## ESF1 (ESF1 homolog), Homo sapiens (entries 1 to 208 of 626)

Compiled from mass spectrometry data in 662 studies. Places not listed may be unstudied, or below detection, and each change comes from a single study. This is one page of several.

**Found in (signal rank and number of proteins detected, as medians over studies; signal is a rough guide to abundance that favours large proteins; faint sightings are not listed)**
• RC-K8 cells [rank 140 of 7800 (1 study)]
• HaCaT cells (Homo sapiens with Human alphaherpesvirus 1) [rank 530 of 5800 (1 study)]
• MEL202 R625G-DEG cells [rank 660 of 7900 (1 study)]
• SNU-C5 cells (Homo sapiens with Escherichia coli) [rank 760 of 9100 (1 study)]
• SNU-C5 cells [rank 730 of 8000 (1 study)]
• MDA-MB-231-LM2 cells [rank 680 of 5600 (1 study)]
• cultured breast cell line [rank 770 of 6900 (1 study)]
• 293T cells [rank 830 of 7600 (1 study)]
• embryoid bodies [rank 820 of 7200 (1 study)]
• 293T cells (Homo sapiens with Severe acute respiratory syndrome coronavirus 2) [rank 850 of 7600 (1 study)]
• JJN-3 cells [rank 990 of 8400 (1 study)]
• SW480 and SW620 cells [rank 700 of 3700 (1 study)]
• A549 cells (Homo sapiens with Simian adenovirus Y25 with Severe acute respiratory syndrome coronavirus 2) [rank 950 of 6400 (1 study)]
• NALM-6 cells [rank 1100 of 8100 (1 study)]
• NCI-H1568 cells [rank 1000 of 7200 (1 study)]
• RD cells (Homo sapiens with Enterovirus A71) [rank 610 of 2600 (1 study)]
• T2 cells [rank 820 of 4700 (1 study)]
• cancer cell lines [rank 1000 of 6900 (2 studies, 930 to 1100)]
• 451Lu cells [rank 800 of 4000 (1 study)]
• PSN1 cells [rank 1200 of 8900 (1 study)]
• A549 cells (Homo sapiens with Human adenovirus C serotype 5) [rank 980 of 5600 (1 study)]
• RCC4 cells [rank 1100 of 6300 (1 study)]
• Huh7 cells (Homo sapiens with Severe acute respiratory syndrome coronavirus 2) [rank 1100 of 5900 (2 studies, 910 to 1300)]
• Huh7 cells (Homo sapiens with MERS coronavirus) [rank 1200 of 6900 (1 study)]
• KBM-7 cells [rank 1300 of 7500 (1 study)]
• 1321N1 cells [rank 1600 of 11000 (1 study)]
• NCI-H929 cells [rank 1400 of 8500 (1 study)]
• LM2 cells [rank 1300 of 7400 (1 study)]
• SK-BR-3 cells [rank 1200 of 5700 (2 studies, 720 to 1600)]
• SQ20B cells [rank 900 of 3200 (1 study)]
• GP2d cells [rank 1300 of 6200 (1 study)]
• A549-hACE2 cells (Homo sapiens with Severe acute respiratory syndrome coronavirus 2) [rank 1300 of 6700 (1 study)]
• K029A cells [rank 1300 of 6600 (1 study)]
• embryonic stem cells [rank 1400 of 7100 (6 studies, 990 to 3000)]
• A549-hACE2 cells [rank 1400 of 6700 (1 study)]
• RPMI-8226 cells [rank 1400 of 6200 (2 studies, 1000 to 1700)]
• fibroblasts (Homo sapiens with human cytomegalovirus) [rank 1400 of 6600 (1 study)]
• Huh7 cells (Homo sapiens with SARS coronavirus) [rank 1400 of 6500 (1 study)]
• LPS141 cells [rank 1400 of 6600 (1 study)]
• SK-MEL-28 cells [rank 1800 of 11000 (1 study)]
• OCI-Ly1 cells [rank 1600 of 7900 (1 study)]
• HFFF-TERT fibroblasts (Homo sapiens with Vaccinia virus) [rank 1500 of 6900 (2 studies)]
• MD55A3 cells [rank 1600 of 7700 (1 study)]
• OMM2.3 cells [rank 1000 of 3300 (1 study)]
• HFFF-TERT fibroblasts [rank 1500 of 6900 (2 studies)]
• osteosarcoma cells [rank 1600 of 7100 (1 study)]
• pluripotent stem cells [rank 1400 of 5600 (1 study)]
• RKO cells [rank 1400 of 5900 (7 studies, 510 to 1800)]
• KYSE-270 cells [rank 1700 of 8300 (1 study)]
• OV231 cells [rank 1600 of 7200 (1 study)]
• Huh7 cells [rank 1600 of 7400 (9 studies, middle half 1100 to 2400)]
• UT-7 cells [rank 1400 of 5900 (1 study)]
• MIA PaCa-2 cells [rank 1500 of 6100 (9 studies, middle half 1200 to 2200)]
• urothelial tumoroids [rank 1200 of 3800 (1 study)]
• SF188 cells [rank 1000 of 2800 (1 study)]
• SW620 cells [rank 1600 of 6500 (5 studies, 1200 to 2400)]
• PEO1 cells [rank 1600 of 6300 (1 study)]
• SU.86.86 cells [rank 1800 of 7900 (1 study)]
• SK-N-BE(2) cells (Homo sapiens with Human alphaherpesvirus 3) [rank 1600 of 5600 (1 study)]
• PLB-985 cells [rank 1600 of 5900 (1 study)]
• PL-21 cells [rank 1600 of 5700 (1 study)]
• SK-MEL-147 cells [rank 1900 of 8000 (1 study)]
• fibroblasts (Homo sapiens with Murine respirovirus) [rank 1800 of 7300 (1 study)]
• SNU-423 cells [rank 1700 of 6600 (1 study)]
• low-grade serous ovarian cancer cells [rank 1200 of 3400 (1 study)]
• JSQ-3 cells [rank 1200 of 3300 (1 study)]
• T-ALL cells [rank 1800 of 7500 (1 study)]
• KCNR cells [rank 2000 of 8700 (1 study)]
• TIG-3 cells [rank 1800 of 6700 (1 study)]
• fibroblasts (Homo sapiens with Human betaherpesvirus 5) [rank 1800 of 6900 (1 study)]
• KM12L4a cells [rank 1600 of 5600 (1 study)]
• stem cell-derived cerebral organoids [rank 1600 of 5600 (1 study)]
• naive pluripotent stem cells [rank 1400 of 4300 (1 study)]
• giant cell tumor of bone cells [rank 1800 of 7000 (1 study)]
• glioblastoma cells [rank 1900 of 7200 (3 studies, 1800 to 5300)]
• D283 Med cells [rank 2100 of 9600 (1 study)]
• HaCaT cells [rank 2000 of 8400 (3 studies, 530 to 3700)]
• HEK293T cells (Homo sapiens with Severe acute respiratory syndrome coronavirus 2) [rank 1600 of 5200 (1 study)]
• urothelial cells [rank 1900 of 7500 (1 study)]
• VL-17A cells [rank 1700 of 6100 (1 study)]
• MO3.13 cells [rank 920 of 1700 (1 study)]
• CHME3 cells [rank 1400 of 3800 (1 study)]
• NB4 cells [rank 1700 of 6000 (1 study)]
• pancreatic cancer cells [rank 1800 of 6300 (3 studies, 440 to 2100)]
• HCT116 cells [rank 1700 of 5400 (31 studies, middle half 1200 to 2000)]
• urothelial cells (Homo sapiens with BK polyomavirus) [rank 2000 of 7500 (1 study)]
• A375 cells [rank 1800 of 6000 (12 studies, middle half 1500 to 2800)]
• HEL92.1.7 cells [rank 1700 of 5800 (1 study)]
• HL-60 cells [rank 1700 of 5500 (4 studies, 1000 to 2400)]
• N/TERT-1 keratinocytes [rank 1900 of 6900 (1 study)]
• HFFF-TERT fibroblasts (Homo sapiens with human cytomegalovirus) [rank 1700 of 5800 (1 study)]
• Flp-In 293 cells [rank 2000 of 7700 (1 study)]
• LS1034 cells [rank 2100 of 7900 (1 study)]
• HCCLM3 cells [rank 1800 of 5800 (1 study)]
• imBMEP-A cells [rank 1400 of 3500 (1 study)]
• cervical squamous cell carcinoma cells [rank 1900 of 6300 (1 study)]
• Calu-3 cells [rank 2000 of 7400 (2 studies, 1900 to 2200)]
• HFFF-TERT fibroblasts (Homo sapiens with Human betaherpesvirus 5) [rank 2000 of 7000 (2 studies, 1700 to 2300)]
• H441 cells [rank 2100 of 7600 (3 studies, 1500 to 2700)]
• U1 cells (Homo sapiens with Human immunodeficiency virus 1) [rank 1900 of 6400 (1 study)]
• A375R cells [rank 1800 of 5600 (1 study)]
• OCI-AML2 cells [rank 1700 of 5200 (2 studies, 1400 to 2000)]
• ovarian clear cell carcinoma cells [rank 1900 of 6100 (1 study)]
• A549 cells (Homo sapiens with Severe acute respiratory syndrome coronavirus 2) [rank 1600 of 4500 (3 studies, 1600 to 2200)]
• THP-1 macrophages (Homo sapiens with Vaccinia virus) [rank 2000 of 7200 (1 study)]
• MOLT-4 cells [rank 1800 of 5600 (2 studies, 1300 to 2300)]
• U937 cells [rank 1800 of 5800 (5 studies, 1500 to 2100)]
• HepG2 cells [rank 1900 of 6000 (20 studies, middle half 1500 to 2300)]
• U2OS cells [rank 1900 of 5900 (12 studies, middle half 1400 to 2500)]
• T24 cells [rank 2100 of 7700 (2 studies, 1100 to 3200)]
• Ewing sarcoma xenograft tumors (Homo sapiens with Mus musculus) [rank 1800 of 5600 (1 study)]
• MAST109 cells [rank 2300 of 8700 (1 study)]
• KG-1 cells [rank 1900 of 6000 (1 study)]
• cultured cancer cells [rank 2300 of 8300 (1 study)]
• foreskin fibroblasts [rank 2100 of 7200 (1 study)]
• SIG-M5 cells [rank 1900 of 5800 (1 study)]
• RS4;11 cells [rank 1900 of 5800 (1 study)]
• AMO-1 cells [rank 1600 of 3900 (2 studies, 1100 to 2100)]
• MM6 cells [rank 1900 of 5900 (1 study)]
• OCI cells [rank 1300 of 2900 (1 study)]
• HEK293 cells [rank 2100 of 6900 (35 studies, middle half 1600 to 2700)]
• HMC3 cells [rank 2300 of 8100 (2 studies, 1400 to 3200)]
• WM239A cells [rank 2100 of 7200 (1 study)]
• neuroblastoma cells [rank 1300 of 2700 (2 studies, 1000 to 1600)]
• HD-MB03 cells [rank 1700 of 4300 (2 studies, 1500 to 1800)]
• Caco-2 cells [rank 2100 of 6800 (3 studies, 1900 to 2700)]
• K562 cells [rank 2100 of 6500 (18 studies, middle half 1700 to 2700)]
• THP-1 macrophages [rank 2000 of 6300 (2 studies, 1800 to 2300)]
• Mast97 cells [rank 2400 of 8700 (1 study)]
• Panc 10.05 cells [rank 1900 of 5500 (1 study)]
• mesenchymal stem cells [rank 2100 of 6900 (2 studies, 1400 to 2900)]
• ME-1 cells [rank 1900 of 5800 (1 study)]
• Calu-3 cells (Homo sapiens with Severe acute respiratory syndrome coronavirus 2) [rank 2200 of 7400 (3 studies, 2200 to 2600)]
• Hs 578T cells [rank 2000 of 5600 (2 studies, 1900 to 2000)]
• OVCAR-3 cells [rank 2400 of 8700 (2 studies, 1900 to 3000)]
• MCF-7 cells [rank 2100 of 6600 (17 studies, middle half 1700 to 3200)]
• UM-UC-3 cells [rank 1700 of 4100 (2 studies, 1400 to 2000)]
• LS180 cells [rank 2700 of 11000 (1 study)]
• Kasumi-1 cells [rank 1800 of 4500 (3 studies, 1500 to 2100)]
• BT-549 cells [rank 2200 of 7000 (3 studies, 990 to 2800)]
• A549-ACE2 cells (Homo sapiens with Severe acute respiratory syndrome coronavirus 2) [rank 2000 of 5700 (3 studies, 1400 to 2700)]
• gastric cancer cell lines [rank 2300 of 7500 (1 study)]
• KG-1a cells [rank 2100 of 6000 (1 study)]
• JeKo-1 cells [rank 2000 of 5500 (1 study)]
• colorectal cancer organoids [rank 2100 of 6300 (2 studies, 1300 to 2900)]
• LP-1 cells [rank 2400 of 8100 (1 study)]
• EBC-1 cells [rank 1900 of 5000 (2 studies, 1200 to 2600)]
• HEK293T cells [rank 2100 of 6300 (30 studies, middle half 1600 to 2700)]
• Flp-In T-REx 293 cells [rank 2500 of 8300 (1 study)]
• SET-2 cells [rank 2100 of 5900 (1 study)]
• A549-ACE2 cells [rank 2000 of 5700 (3 studies, 1300 to 2500)]
• SD-1 cells [rank 2100 of 5700 (1 study)]
• SW480 cells [rank 2300 of 6900 (7 studies, 320 to 3600)]
• bone marrow mesenchymal stem cells [rank 2300 of 7100 (1 study)]
• Patu-T cells [rank 1400 of 2800 (1 study)]
• colon cancer cells [rank 2100 of 6100 (1 study)]
• trophectoderm-like cells [rank 2600 of 8600 (1 study)]
• AML cells [rank 2100 of 6000 (3 studies, 610 to 4200)]
• NCI-H1975 cells [rank 2500 of 7900 (1 study)]
• SW1990 cells [rank 2300 of 7000 (1 study)]
• iPSC-derived midbrain progenitor cells [rank 2300 of 6700 (1 study)]
• Hep3B2.1-7 cells [rank 2200 of 6600 (1 study)]
• SEM cells [rank 2500 of 8100 (1 study)]
• Expi293F cells [rank 1600 of 3400 (1 study)]
• OCI-AML5 cells [rank 2100 of 5900 (1 study)]
• CD4+ T cells [rank 2400 of 7700 (2 studies, 2100 to 2800)]
• umbilical vein endothelial cells [rank 2200 of 6500 (1 study)]
• QBI-293 cells [rank 2300 of 7000 (1 study)]
• BeWo b30 cells [rank 1800 of 4000 (1 study)]
• neural stem cells [rank 2600 of 8400 (2 studies, 2300 to 2800)]
• RD cells [rank 2500 of 7700 (2 studies, 1700 to 3300)]
• MDA-MB-231 cells [rank 2000 of 5200 (26 studies, middle half 1600 to 2300)]
• glioma stem cells [rank 2600 of 8500 (2 studies, 2200 to 3100)]
• Mono-Mac-6 cells [rank 2200 of 6000 (1 study)]
• BE(2)-C cells [rank 2100 of 5400 (2 studies, 2000 to 2200)]
• A549 cells (Homo sapiens with Influenza A virus) [rank 2400 of 7100 (4 studies, 790 to 3300)]
• epithelial cells [rank 1500 of 2900 (1 study)]
• renal proximal tubular epithelial cells [rank 2500 of 7500 (1 study)]
• iPSC-derived neurons [rank 2400 of 6900 (3 studies, 1800 to 3800)]
• MOLM-13 cells [rank 2500 of 7600 (2 studies, 2300 to 2700)]
• HAP1 cells [rank 2400 of 7100 (11 studies, middle half 1500 to 2800)]
• BT-20 cells [rank 2600 of 8100 (1 study)]
• OE33 cells [rank 1900 of 4600 (2 studies, 1800 to 2100)]
• renal proximal tubular epithelial cells (Homo sapiens with BK polyomavirus) [rank 2500 of 7500 (1 study)]
• Huh1 cells [rank 2200 of 5900 (2 studies, 1500 to 2900)]
• A431 cells [rank 2600 of 8000 (2 studies, 2200 to 3000)]
• HUVEC-CS cells [rank 2200 of 5900 (1 study)]
• SK-MEL-2 cells [rank 2400 of 6600 (1 study)]
• T47D cells [rank 2200 of 5600 (3 studies, 1200 to 2800)]
• iPSC-derived neuronal cells [rank 2600 of 7600 (1 study)]
• OVCAR-8 cells [rank 2300 of 6300 (2 studies, 2000 to 2600)]
• MRC-5 cells [rank 1700 of 3500 (1 study)]
• 1BR3-hTERT cells [rank 2500 of 7400 (1 study)]
• induced pluripotent stem cells [rank 2600 of 7700 (15 studies, middle half 1900 to 2900)]
• Panc-1 cells [rank 2400 of 6600 (5 studies, 950 to 3300)]
• HPAC cells [rank 2300 of 6100 (1 study)]
• CCRF-CEM cells [rank 1800 of 3600 (1 study)]
• VCaP cells [rank 2500 of 7100 (1 study)]
• HEK293 Flp-In cells [rank 2700 of 8400 (1 study)]
• fibroblasts [rank 2500 of 7300 (3 studies, 1800 to 2900)]
• iPSC-derived retinal pigment epithelium [rank 2600 of 7600 (1 study)]
• Jurkat cells [rank 2400 of 6500 (15 studies, middle half 2100 to 3000)]
• A549 cells [rank 2400 of 6500 (21 studies, middle half 1500 to 2700)]
• RH36 cells [rank 2000 of 4300 (1 study)]
• NCI-H2030 cells [rank 2400 of 6200 (1 study)]
• SCC61 cells [rank 1700 of 3300 (1 study)]
• TEX cells [rank 2500 of 6800 (1 study)]
• prostate cancer cells [rank 2800 of 8400 (2 studies, 1700 to 3900)]